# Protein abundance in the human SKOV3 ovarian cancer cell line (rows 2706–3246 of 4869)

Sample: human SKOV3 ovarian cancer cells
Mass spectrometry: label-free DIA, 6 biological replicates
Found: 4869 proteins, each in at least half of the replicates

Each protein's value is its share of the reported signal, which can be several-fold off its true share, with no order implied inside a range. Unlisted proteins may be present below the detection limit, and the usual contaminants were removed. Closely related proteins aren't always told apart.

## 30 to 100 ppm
gene	protein
ABCF3	ATP-binding cassette sub-family F member 3
ABI2	Abl interactor 2
ABLIM1	Actin-binding LIM protein 1
ACAA1	3-ketoacyl-CoA thiolase, peroxisomal
ACBD5	Acyl-CoA-binding domain-containing protein 5
ACP2	Lysosomal acid phosphatase
ACP6	Lysophosphatidic acid phosphatase type 6
ACSF2	Medium-chain acyl-CoA ligase ACSF2, mitochondrial
ACTR1A	Alpha-centractin
ADGRG1	Adhesion G-protein coupled receptor G1
ADI1	Acireductone dioxygenase
AIDA	Axin interactor, dorsalization-associated protein
AKAP12	A-kinase anchor protein 12
AKT1	RAC-alpha serine/threonine-protein kinase
ALDH3B1	Aldehyde dehydrogenase family 3 member B1
AMPH	Amphiphysin
ANAPC7	Anaphase-promoting complex subunit 7
APP	Amyloid-beta precursor protein
APPL2	DCC-interacting protein 13-beta
ARGLU1	Arginine and glutamate-rich protein 1
ARID2	AT-rich interactive domain-containing protein 2
ARL6IP4	ADP-ribosylation factor-like protein 6-interacting protein 4
ARPIN	Arpin
ASCC2	Activating signal cointegrator 1 complex subunit 2
ASH2L	Set1/Ash2 histone methyltransferase complex subunit ASH2
ASMTL	Probable bifunctional dTTP/UTP pyrophosphatase/methyltransferase protein
ATP6AP1	V-type proton ATPase subunit S1
ATPAF1	ATP synthase mitochondrial F1 complex assembly factor 1
ATXN2	Ataxin-2
BAG3	BAG family molecular chaperone regulator 3
BAZ1B	Tyrosine-protein kinase BAZ1B
BCAS2	Pre-mRNA-splicing factor SPF27
BCKDHB	2-oxoisovalerate dehydrogenase subunit beta, mitochondrial
BCS1L	Mitochondrial chaperone BCS1
BIRC2	Baculoviral IAP repeat-containing protein 2
BNIP1	Vesicle transport protein SEC20
BTAF1	TATA-binding protein-associated factor 172
BTF3L4	Transcription factor BTF3 homolog 4
BUD31	Protein BUD31 homolog
C4A/C4B	Complement C4-A
CA2	Carbonic anhydrase 2
CADM1	Cell adhesion molecule 1
CANT1	Soluble calcium-activated nucleotidase 1
CBX8	Chromobox protein homolog 8
CCN2	CCN family member 2
CCNK	Cyclin-K
CD99	CD99 antigen
CDH6	Cadherin-6
CEMIP	Cell migration-inducing and hyaluronan-binding protein
CEP170	Centrosomal protein of 170 kDa
CFDP1	Craniofacial development protein 1
CHID1	Chitinase domain-containing protein 1
CHLSN	Protein cholesin
CHMP2A	Charged multivesicular body protein 2a
CHMP2B	Charged multivesicular body protein 2b
CHMP4A	Charged multivesicular body protein 4a
CHURC1	Protein Churchill
CIAO2B	Cytosolic iron-sulfur assembly component 2B
CLCN7	H(+)/Cl(-) exchange transporter 7
CLPB	Mitochondrial disaggregase
COA3	Cytochrome c oxidase assembly factor 3 homolog, mitochondrial
COMMD10	COMM domain-containing protein 10
CRYL1	Lambda-crystallin homolog
CRYZL1	Quinone oxidoreductase-like protein 1
CSNK1D	Casein kinase I isoform delta
CST3	Cystatin-C
CTR9	RNA polymerase-associated protein CTR9 homolog
CTSA	Lysosomal protective protein
CUL4A	Cullin-4A
CYFIP2	Cytoplasmic FMR1-interacting protein 2
DBT	Lipoamide acyltransferase component of branched-chain alpha-keto acid dehydrogenase complex, mitochondrial
DCAF13	DDB1- and CUL4-associated factor 13
DCBLD2	Discoidin, CUB and LCCL domain-containing protein 2
DCPS	m7GpppX diphosphatase
DCTN5	Dynactin subunit 5
DCUN1D1	DCN1-like protein 1
DDX20	Probable ATP-dependent RNA helicase DDX20
DDX47	Probable ATP-dependent RNA helicase DDX47
DERA	Deoxyribose-phosphate aldolase
DFFA	DNA fragmentation factor subunit alpha
DHPS	Deoxyhypusine synthase
DNAH8	Dynein axonemal heavy chain 8
DNAJB4	DnaJ homolog subfamily B member 4
DNAJC13	DnaJ homolog subfamily C member 13
DNASE2	Deoxyribonuclease-2-alpha
DOCK1	Dedicator of cytokinesis protein 1
DOHH	Deoxyhypusine hydroxylase
DPP4	Dipeptidyl peptidase 4
ECE1	Endothelin-converting enzyme 1
EIF2AK4	eIF-2-alpha kinase GCN2
ENDOG	Endonuclease G, mitochondrial
ENO2	Gamma-enolase
ENOPH1	Enolase-phosphatase E1
EXOSC10	Exosome complex component 10
EXOSC4	Exosome complex component RRP41
EXOSC6	Exosome complex component MTR3
FAM98A	Protein FAM98A
FBLN1	Fibulin-1
FCHO2	F-BAR domain only protein 2
FECH	Ferrochelatase, mitochondrial
FGD4	FYVE, RhoGEF and PH domain-containing protein 4
FIP1L1	Pre-mRNA 3'-end-processing factor FIP1
FN3K	Fructosamine-3-kinase
FNTA	Protein farnesyltransferase/geranylgeranyltransferase type-1 subunit alpha
FOXK1	Forkhead box protein K1
FRG1	Protein FRG1
FRYL	Protein furry homolog-like
GBF1	Golgi-specific brefeldin A-resistance guanine nucleotide exchange factor 1
GGPS1	Geranylgeranyl pyrophosphate synthase
GIT1	ARF GTPase-activating protein GIT1
GMPR2	GMP reductase 2
GOLM1	Golgi membrane protein 1
GOLM2	Protein GOLM2
GPC4	Glypican-4
GPKOW	G-patch domain and KOW motifs-containing protein
GTF3C5	General transcription factor 3C polypeptide 5
GULP1	PTB domain-containing engulfment adapter protein 1
HARS2	Histidine--tRNA ligase, mitochondrial
HDAC2	Histone deacetylase 2
HDHD2	Haloacid dehalogenase-like hydrolase domain-containing protein 2
HDHD3	Haloacid dehalogenase-like hydrolase domain-containing protein 3
HECTD1	E3 ubiquitin-protein ligase HECTD1
HMGN1	Non-histone chromosomal protein HMG-14
HSP90AB4P	Putative heat shock protein HSP 90-beta 4
HSPA13	Heat shock 70 kDa protein 13
HTATSF1	17S U2 SnRNP complex component HTATSF1
HYPK	Huntingtin-interacting protein K
IAH1	Isoamyl acetate-hydrolyzing esterase 1 homolog
IMP3	U3 small nucleolar ribonucleoprotein protein IMP3
INTS13	Integrator complex subunit 13
ITGA5	Integrin alpha-5
ITGB3	Integrin beta-3
JMJD6	Bifunctional arginine demethylase and lysyl-hydroxylase JMJD6
KCT2	Keratinocyte-associated transmembrane protein 2
KDM1A	Lysine-specific histone demethylase 1A
KEAP1	Kelch-like ECH-associated protein 1
KIF11	Kinesin-like protein KIF11
KIF1C/KIF1B/KIF1A	Kinesin-like protein KIF1C
KIF2C	Kinesin-like protein KIF2C
KIF4A	Chromosome-associated kinesin KIF4A
KRAS	GTPase KRas
KRI1	Protein KRI1 homolog
KYAT3	Kynurenine--oxoglutarate transaminase 3
LARS2	Leucine--tRNA ligase, mitochondrial
LIG3	DNA ligase 3
LLGL1	Lethal(2) giant larvae protein homolog 1
LRPAP1	Alpha-2-macroglobulin receptor-associated protein
LRRC8A	Volume-regulated anion channel subunit LRRC8A
LSG1	Large subunit GTPase 1 homolog
LSM14B	Protein LSM14 homolog B
LTV1	Protein LTV1 homolog
LUC7L3	Luc7-like protein 3
LYN	Tyrosine-protein kinase Lyn
MAN2A1	Alpha-mannosidase 2
MAP2K1	Dual specificity mitogen-activated protein kinase kinase 1
MAP3K4	Mitogen-activated protein kinase kinase kinase 4
MAPKAPK2/MAPKAPK3	MAP kinase-activated protein kinase 2
MCAT	Malonyl-CoA-acyl carrier protein transacylase, mitochondrial
MDC1	Mediator of DNA damage checkpoint protein 1
MDN1	Midasin
MECP2	Methyl-CpG-binding protein 2
MGAT1	Alpha-1,3-mannosyl-glycoprotein 2-beta-N-acetylglucosaminyltransferase
MICAL3	[F-actin]-monooxygenase MICAL3
MICALL1	MICAL-like protein 1
MLKL	Mixed lineage kinase domain-like protein
MLLT1	Protein ENL
MMGT1	ER membrane protein complex subunit 5
MMS19	MMS19 nucleotide excision repair protein homolog
MORF4L2	Mortality factor 4-like protein 2
MPDU1	Mannose-P-dolichol utilization defect 1 protein
MPI	Mannose-6-phosphate isomerase
MPZL1	Myelin protein zero-like protein 1
MRI1	Methylthioribose-1-phosphate isomerase
MRPL13	Large ribosomal subunit protein uL13m
MRPL16	Large ribosomal subunit protein uL16m
MRPL2	Large ribosomal subunit protein uL2m
MRPL3	Large ribosomal subunit protein uL3m
MRPL38	Large ribosomal subunit protein mL38
MRPL44	Large ribosomal subunit protein mL44
MRPL46	Large ribosomal subunit protein mL46
MRPL55	Large ribosomal subunit protein mL55
MRPS16	Small ribosomal subunit protein bS16m
MRPS2	Small ribosomal subunit protein uS2m
MRRF	Ribosome-recycling factor, mitochondrial
MTIF2	Translation initiation factor IF-2, mitochondrial
MTMR6	Phosphatidylinositol-3,5-bisphosphate 3-phosphatase MTMR6
MTX2	Metaxin-2
MYBBP1A	Myb-binding protein 1A
MYH14	Myosin-14
NAA10	N-alpha-acetyltransferase 10
NAB1	NGFI-A-binding protein 1
NADK2	NAD kinase 2, mitochondrial
NARS2	Asparaginyl-tRNA synthetase
NCAPD2	Condensin complex subunit 1
NDUFA5	NADH dehydrogenase [ubiquinone] 1 alpha subcomplex subunit 5
NDUFA8	NADH dehydrogenase [ubiquinone] 1 alpha subcomplex subunit 8
NDUFAF7	Protein arginine methyltransferase NDUFAF7, mitochondrial
NEXN	Nexilin
NHERF2	Na(+)/H(+) exchange regulatory cofactor NHE-RF2
NIFK	MKI67 FHA domain-interacting nucleolar phosphoprotein
NIT1	Deaminated glutathione amidase
NMD3	60S ribosomal export protein NMD3
NME3	Nucleoside diphosphate kinase 3
NME7	Nucleoside diphosphate kinase homolog 7
NOL11	Nucleolar protein 11
NOL9	Polynucleotide 5'-hydroxyl-kinase NOL9
NOP14	Nucleolar protein 14
NR3C1	Glucocorticoid receptor
NSA2	Ribosome biogenesis protein NSA2 homolog
NUBP1	Cytosolic Fe-S cluster assembly factor NUBP1
NUDT16	U8 snoRNA-decapping enzyme
NUP54	Nucleoporin p54
NUP62	Nuclear pore glycoprotein p62
OGFOD1	Prolyl 3-hydroxylase OGFOD1
OGFR	Opioid growth factor receptor
OSBPL11	Oxysterol-binding protein-related protein 11
OSBPL9	Oxysterol-binding protein-related protein 9
OXCT1	Succinyl-CoA:3-ketoacid coenzyme A transferase 1, mitochondrial
P3H2	Prolyl 3-hydroxylase 2
PAK1IP1	p21-activated protein kinase-interacting protein 1
PAK4	Serine/threonine-protein kinase PAK 4
PALM	Paralemmin-1
PALM2AKAP2	PALM2-AKAP2 fusion protein
PALS1	Protein PALS1
PALS2	Protein PALS2
PAM16	Mitochondrial import inner membrane translocase subunit TIM16
PARD3	Partitioning defective 3 homolog
PCID2	PCI domain-containing protein 2
PDCD11	Protein RRP5 homolog
PDLIM2	PDZ and LIM domain protein 2
PDS5A	Sister chromatid cohesion protein PDS5 homolog A
PDS5B	Sister chromatid cohesion protein PDS5 homolog B
PEX11B	Peroxisomal membrane protein 11B
PHGDH	D-3-phosphoglycerate dehydrogenase
PHLDA2	Pleckstrin homology-like domain family A member 2
PIEZO1	Piezo-type mechanosensitive ion channel component 1
PIGK	GPI-anchor transamidase
PIK3C3	Phosphatidylinositol 3-kinase catalytic subunit type 3
PKLR	Pyruvate kinase PKLR
PKN1	Serine/threonine-protein kinase N1
PLAA	Phospholipase A-2-activating protein
PLCD3	1-phosphatidylinositol 4,5-bisphosphate phosphodiesterase delta-3
PLEKHF2	Pleckstrin homology domain-containing family F member 2
PLGRKT	Plasminogen receptor (KT)
PLPP3	Phospholipid phosphatase 3
POLE4	DNA polymerase epsilon subunit 4
POLR1B	DNA-directed RNA polymerase I subunit RPA2
POLR2J	DNA-directed RNA polymerase II subunit RPB11-a
POP1	Ribonucleases P/MRP protein subunit POP1
PPFIA1	Liprin-alpha-1
PPIE	Peptidyl-prolyl cis-trans isomerase E
PPM1F	Protein phosphatase 1F
PPP2R5E	Serine/threonine-protein phosphatase 2A 56 kDa regulatory subunit epsilon isoform
PPP4R3A	Serine/threonine-protein phosphatase 4 regulatory subunit 3A
PRC1	Protein regulator of cytokinesis 1
PRCP	Lysosomal Pro-X carboxypeptidase
PRKAA2/PRKAA1	5'-AMP-activated protein kinase catalytic subunit alpha-2
PRKCA	Protein kinase C alpha type
PRMT3	Protein arginine N-methyltransferase 3
PRPF38A	Pre-mRNA-splicing factor 38A
PRPF4	U4/U6 small nuclear ribonucleoprotein Prp4
PRPS2	Ribose-phosphate pyrophosphokinase 2
PRPSAP1	Phosphoribosyl pyrophosphate synthase-associated protein 1
PRRC1	Protein PRRC1
PTER	N-acetyltaurine hydrolase
PTPN2	Tyrosine-protein phosphatase non-receptor type 2
PTPRF	Receptor-type tyrosine-protein phosphatase F
PTPRG	Receptor-type tyrosine-protein phosphatase gamma
PXN	Paxillin
RAB5B	Ras-related protein Rab-5B
RABAC1	Prenylated Rab acceptor protein 1
RABEP2	Rab GTPase-binding effector protein 2
RACGAP1	Rac GTPase-activating protein 1
RALB	Ras-related protein Ral-B
RASSF8	Ras association domain-containing protein 8
RBKS	Ribokinase
RBM12B	RNA-binding protein 12B
RBM26	RNA-binding protein 26
RBM34	RNA-binding protein 34
RBM7	RNA-binding protein 7
RCL1	RNA 3'-terminal phosphate cyclase-like protein
RCN2	Reticulocalbin-2
RCOR3/RCOR1	REST corepressor 3
RETSAT	All-trans-retinol 13,14-reductase
RHOT1	Mitochondrial Rho GTPase 1
RIPK1	Receptor-interacting serine/threonine-protein kinase 1
RMDN3	Regulator of microtubule dynamics protein 3
RNMT	mRNA cap guanine-N(7) methyltransferase
RPL7L1	Ribosomal protein uL30-like
RPP30	Ribonuclease P protein subunit p30
RRAS	Ras-related protein R-Ras
RRP15	RRP15-like protein
RWDD4	RWD domain-containing protein 4
RXRB	Retinoic acid receptor RXR-beta
SACS	Sacsin
SAP30BP	SAP30-binding protein
SCAMP3	Secretory carrier-associated membrane protein 3
SCRN2	Secernin-2
SDC4	Syndecan-4
SDCBP	Syntenin-1
SEC24A	Protein transport protein Sec24A
SERPINB5	Serpin B5
SERPINE2	Glia-derived nexin
SETD3	Actin-histidine N-methyltransferase
SH3KBP1	SH3 domain-containing kinase-binding protein 1
SHC1	SHC-transforming protein 1
SHCBP1	SHC SH2 domain-binding protein 1
SKIC2	Superkiller complex protein 2
SLC12A2	Solute carrier family 12 member 2
SLC16A1	Monocarboxylate transporter 1
SLC30A7	Zinc transporter 7
SMAD4	Mothers against decapentaplegic homolog 4
SMARCA4	SWI/SNF-related matrix-associated actin-dependent regulator of chromatin subfamily A member 4
SMN1	Survival motor neuron protein
SMPD4	Sphingomyelin phosphodiesterase 4
SNAPIN	SNARE-associated protein Snapin
SNRNP27	U4/U6.U5 small nuclear ribonucleoprotein 27 kDa protein
SPARC	SPARC
SPDL1	Protein Spindly
SPECC1L	Cytospin-A
SPG21	Maspardin
SRA1	Steroid receptor RNA activator 1
SRC	Proto-oncogene tyrosine-protein kinase Src
SRPK1	SRSF protein kinase 1
SRRM1	Serine/arginine repetitive matrix protein 1
SRXN1	Sulfiredoxin-1
SSH3	Protein phosphatase Slingshot homolog 3
SSU72	RNA polymerase II subunit A C-terminal domain phosphatase SSU72
STAMBP	STAM-binding protein
STAT5B	Signal transducer and activator of transcription 5B
STIM1	Stromal interaction molecule 1
STK3	Serine/threonine-protein kinase 3
STT3B	Dolichyl-diphosphooligosaccharide--protein glycosyltransferase subunit STT3B
STX10	Syntaxin-10
STXBP1	Syntaxin-binding protein 1
SULT1A1	Sulfotransferase 1A1
SUPT4H1	Transcription elongation factor SPT4
SUPT6H	Transcription elongation factor SPT6
SUPV3L1	ATP-dependent RNA helicase SUPV3L1, mitochondrial
SVIP	Small VCP/p97-interacting protein
SYAP1	Synapse-associated protein 1
SYMPK	Symplekin
SYNJ2BP	Synaptojanin-2-binding protein
SZRD1	SUZ RNA-binding domain-containing
TACC1	Transforming acidic coiled-coil-containing protein 1
TAP1	Antigen peptide transporter 1
TASOR	Protein TASOR
TBC1D17	TBC1 domain family member 17
TBC1D2	TBC1 domain family member 2A
TCF12	Transcription factor 12
TENM3	Teneurin-3
TFAM	Transcription factor A, mitochondrial
THG1L	Probable tRNA(His) guanylyltransferase
THOC2	THO complex subunit 2
TMED2	Transmembrane emp24 domain-containing protein 2
TMEM147	BOS complex subunit TMEM147
TMEM214	Transmembrane protein 214
TMEM230	Transmembrane protein 230
TMEM30A	Cell cycle control protein 50A
TMEM65	Transmembrane protein 65
TMF1	TATA element modulatory factor
TNPO3	Transportin-3
TOM1L1	TOM1-like protein 1
TST	Thiosulfate sulfurtransferase
TTC9C	Tetratricopeptide repeat protein 9C
TXNDC9	Thioredoxin domain-containing protein 9
UBE2A	Ubiquitin-conjugating enzyme E2 A
UBE3A	Ubiquitin-protein ligase E3A
UBE3C	Ubiquitin-protein ligase E3C
UBL4A	Ubiquitin-like protein 4A
UBQLN1	Ubiquilin-1
UEVLD	Ubiquitin-conjugating enzyme E2 variant 3
USP19	Ubiquitin carboxyl-terminal hydrolase 19
USP25	Ubiquitin carboxyl-terminal hydrolase 25
UTP20	Small subunit processome component 20 homolog
VANGL1	Vang-like protein 1
VPS11	Vacuolar protein sorting-associated protein 11 homolog
VPS28	Vacuolar protein sorting-associated protein 28 homolog
VRK1	Serine/threonine-protein kinase VRK1
VWA8	von Willebrand factor A domain-containing protein 8
WAPL	Wings apart-like protein homolog
WBP11	WW domain-binding protein 11
WDFY1	WD repeat and FYVE domain-containing protein 1
WDR33	pre-mRNA 3' end processing protein WDR33
WDR4	tRNA (guanine-N(7)-)-methyltransferase non-catalytic subunit WDR4
WDR44	WD repeat-containing protein 44
WDR5	WD repeat-containing protein 5
WDR54	WD repeat-containing protein 54
WDR6	tRNA (34-2'-O)-methyltransferase regulator WDR6
WFS1	Wolframin
WWTR1	WW domain-containing transcription regulator protein 1
XPO4	Exportin-4
YIPF5	Protein YIPF5
YTHDC2	3'-5' RNA helicase YTHDC2
ZC3H14	Zinc finger CCCH domain-containing protein 14
ZC3H4	Zinc finger CCCH domain-containing protein 4
ZC3H7B	Zinc finger CCCH domain-containing protein 7B
ZC3HAV1L	Zinc finger CCCH-type antiviral protein 1-like
ZCCHC8	Zinc finger CCHC domain-containing protein 8
ZFP36L1	mRNA decay activator protein ZFP36L1
ZMIZ2	Zinc finger MIZ domain-containing protein 2
ZNF512	Zinc finger protein 512
ZW10	Centromere/kinetochore protein zw10 homolog

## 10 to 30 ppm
gene	protein
ADAM17	Disintegrin and metalloproteinase domain-containing protein 17
AFAP1	Actin filament-associated protein 1
AGO2	Protein argonaute-2
AHCTF1	Protein ELYS
ALAD	Delta-aminolevulinic acid dehydratase
ALDH1L2	Mitochondrial 10-formyltetrahydrofolate dehydrogenase
ARFGAP3	ADP-ribosylation factor GTPase-activating protein 3
ARFGEF1	Brefeldin A-inhibited guanine nucleotide-exchange protein 1
ARHGEF12	Rho guanine nucleotide exchange factor 12
ARMC1	Armadillo repeat-containing protein 1
ARMC10	Armadillo repeat-containing protein 10
B4GALT1	Beta-1,4-galactosyltransferase 1
BCL2L1	Bcl-2-like protein 1
BCL2L13	Bcl-2-like protein 13
BRCC3	Lys-63-specific deubiquitinase BRCC36
BUD23	18S rRNA (guanine-N(7))-methyltransferase
CAMK2D	Calcium/calmodulin-dependent protein kinase type II subunit delta
CARMIL1	F-actin-uncapping protein LRRC16A
CD59	CD59 glycoprotein
CDC27	Cell division cycle protein 27 homolog
CHCHD2	Coiled-coil-helix-coiled-coil-helix domain-containing protein 2
CHCHD4	Mitochondrial intermembrane space import and assembly protein 40
CIP2A	Protein CIP2A
CIT	Citron Rho-interacting kinase
CLPTM1L	Lipid scramblase CLPTM1L
CMSS1	Protein CMSS1
CNBP	CCHC-type zinc finger nucleic acid binding protein
COG2	Conserved oligomeric Golgi complex subunit 2
CORO7	Coronin-7
CPNE2	Copine-2
DCAF7	DDB1- and CUL4-associated factor 7
DCK	Deoxycytidine kinase
DDX56	Probable ATP-dependent RNA helicase DDX56
DPY19L1	Protein C-mannosyl-transferase DPY19L1
DTX3L	E3 ubiquitin-protein ligase DTX3L
EED	Polycomb protein EED
EFR3A	Protein EFR3 homolog A
ELMOD2	ELMO domain-containing protein 2
ERLIN1	Erlin-1
EXOC2	Exocyst complex component 2
EXOC3	Exocyst complex component 3
EXOSC3	Exosome complex component RRP40
FAM162A	Protein FAM162A
FBLIM1	Filamin-binding LIM protein 1
FOXRED1	FAD-dependent oxidoreductase domain-containing protein 1
FTSJ1	tRNA (cytidine(32)/guanosine(34)-2'-O)-methyltransferase
FUCA2	Plasma alpha-L-fucosidase
G3BP2	Ras GTPase-activating protein-binding protein 2
GABARAPL2	Gamma-aminobutyric acid receptor-associated protein-like 2
GATAD2A	Transcriptional repressor p66-alpha
GATB	Glutamyl-tRNA(Gln) amidotransferase subunit B, mitochondrial
GNPNAT1	Glucosamine 6-phosphate N-acetyltransferase
GPN1	GPN-loop GTPase 1
GSPT2	Eukaryotic peptide chain release factor GTP-binding subunit ERF3B
GSTZ1	Maleylacetoacetate isomerase
GTF2B	Transcription initiation factor IIB
GUSB	Beta-glucuronidase
IK	Protein Red
ISG15	Ubiquitin-like protein ISG15
ITSN1	Intersectin-1
JUP	Junction plakoglobin
KDM2A	Lysine-specific demethylase 2A
KRBA1	Protein KRBA1
L1RE1	LINE-1 retrotransposable element ORF1 protein
LAMTOR3	Ragulator complex protein LAMTOR3
LAMTOR5	Ragulator complex protein LAMTOR5
LCLAT1	Lysocardiolipin acyltransferase 1
LRBA	Lipopolysaccharide-responsive and beige-like anchor protein
LXN	Latexin
LYRM7	Complex III assembly factor LYRM7
MAP4K4	Mitogen-activated protein kinase kinase kinase kinase 4
METAP2	Methionine aminopeptidase 2
MKRN2	E3 ubiquitin-protein ligase makorin-2
MTHFS	5-formyltetrahydrofolate cyclo-ligase
MTM1	Myotubularin
MTMR12	Myotubularin-related protein 12
NAA16/NAA15	N-alpha-acetyltransferase 16, NatA auxiliary subunit
NDRG1	Protein NDRG1
NDUFB5	NADH dehydrogenase [ubiquinone] 1 beta subcomplex subunit 5, mitochondrial
NECTIN2	Nectin-2
NMT2	Glycylpeptide N-tetradecanoyltransferase 2
OCIAD1	OCIA domain-containing protein 1
PARN	Poly(A)-specific ribonuclease PARN
PBXIP1	Pre-B-cell leukemia transcription factor-interacting protein 1
PHPT1	14 kDa phosphohistidine phosphatase
PLRG1	Pleiotropic regulator 1
PNKP	Bifunctional polynucleotide phosphatase/kinase
POFUT2	GDP-fucose protein O-fucosyltransferase 2
POLR1E	DNA-directed RNA polymerase I subunit RPA49
POLR2G	DNA-directed RNA polymerase II subunit RPB7
POLR2H	DNA-directed RNA polymerases I, II, and III subunit RPABC3
PPP1R9B	Neurabin-2
PRPF38B	Pre-mRNA-splicing factor 38B
PRSS23	Serine protease 23
PTPRA	Receptor-type tyrosine-protein phosphatase alpha
RARS2	Probable arginine--tRNA ligase, mitochondrial
RBFOX2	RNA binding protein fox-1 homolog 2
RBM22	Pre-mRNA-splicing factor RBM22
RDH13	Retinol dehydrogenase 13
RIPK2	Receptor-interacting serine/threonine-protein kinase 2
RPS6KA4	Ribosomal protein S6 kinase alpha-4
RRAD	GTP-binding protein RAD
SCFD1	Sec1 family domain-containing protein 1
SF3B5	Splicing factor 3B subunit 5
SH2D4A	SH2 domain-containing protein 4A
SIN3A	Paired amphipathic helix protein Sin3a
SIRT5	NAD-dependent protein deacylase sirtuin-5, mitochondrial
SLC25A12	Electrogenic aspartate/glutamate antiporter SLC25A12, mitochondrial
SLC25A20	Mitochondrial carnitine/acylcarnitine carrier protein
SLC29A1	Equilibrative nucleoside transporter 1
SMARCA2/SMARCA4	SWI/SNF-related matrix-associated actin-dependent regulator of chromatin subfamily A member 2
TAB1	TGF-beta-activated kinase 1 and MAP3K7-binding protein 1
TACSTD2	Tumor-associated calcium signal transducer 2
TAP2	Antigen peptide transporter 2
THUMPD1	THUMP domain-containing protein 1
TIMP1	Metalloproteinase inhibitor 1
TJP2	Tight junction protein 2
TMBIM1	Protein lifeguard 3
TMED1	Transmembrane emp24 domain-containing protein 1
TMEM165	Putative divalent cation/proton antiporter TMEM165
TMTC3	Protein O-mannosyl-transferase TMTC3
TRIM16	Tripartite motif-containing protein 16
TRIP4	Activating signal cointegrator 1
TUBA8	Tubulin alpha-8 chain
TYMS	Thymidylate synthase
U2AF1	Splicing factor U2AF 35 kDa subunit
UBE2S	Ubiquitin-conjugating enzyme E2 S
UBE2T	Ubiquitin-conjugating enzyme E2 T
UCK2	Uridine-cytidine kinase 2
USP24	Ubiquitin carboxyl-terminal hydrolase 24
VAC14	Protein VAC14 homolog
VAMP3	Vesicle-associated membrane protein 3
VPS36	Vacuolar protein-sorting-associated protein 36
VRK2	Serine/threonine-protein kinase VRK2
WRNIP1	ATPase WRNIP1
YLPM1	YLP motif-containing protein 1
ZBTB10	Zinc finger and BTB domain-containing protein 10
ZNF622	Cytoplasmic 60S subunit biogenesis factor ZNF622